Retinoblastoma-like protein homolog lin-35 (lin-35) in Caenorhabditis elegans

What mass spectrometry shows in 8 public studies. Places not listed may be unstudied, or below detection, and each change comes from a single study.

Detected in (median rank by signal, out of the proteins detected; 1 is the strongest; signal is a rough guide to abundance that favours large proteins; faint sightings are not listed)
- young adult	rank 1600 of 4900 (1 study)
- whole animal	rank 3200 of 6000 (1 study)
- whole organism	rank 3100 of 5100 (3 studies, 1800 to 3400)

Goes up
- insoluble protein aggregates from Caenorhabditis elegans | day 6 vs day 0, wild type | 2.8× (n=3)
- whole Caenorhabditis elegans worms | ufd-3 mutant vs wild type | 1.7× (n=3)
- insoluble fraction of lysate from non-synchronized hsp-17 deletion Caenorhabditis elegans heated at 37 °C | added Sip1 vs no added chaperone | 3.1× (n=4)
- whole adult Caenorhabditis elegans worms fed E. coli HT115 | adult day 12 vs adult day 2, both control RNAi | 1.5× (n=5)

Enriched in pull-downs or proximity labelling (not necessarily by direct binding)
- antiserum co-immunoprecipitations from lysate of mixed-stage Caenorhabditis elegans worms | Sip1 pull-down vs pre-immune serum control, at 20 °C | quantified only in Sip1 20 °C (n=3)
- antiserum co-immunoprecipitations from lysate of mixed-stage Caenorhabditis elegans worms | Hsp16.2 pull-down vs pre-immune serum control, at 20 °C | quantified only in Hsp16.2 20 °C (n=3)
- antiserum co-immunoprecipitations from lysate of mixed-stage Caenorhabditis elegans worms | Sip1 pull-down vs pre-immune serum control, at 37 °C | quantified only in Sip1 37 °C (n=3)
- antiserum co-immunoprecipitations from lysate of mixed-stage Caenorhabditis elegans worms | Hsp16.2 pull-down vs pre-immune serum control, at 37 °C | quantified only in Hsp16.2 37 °C (n=3)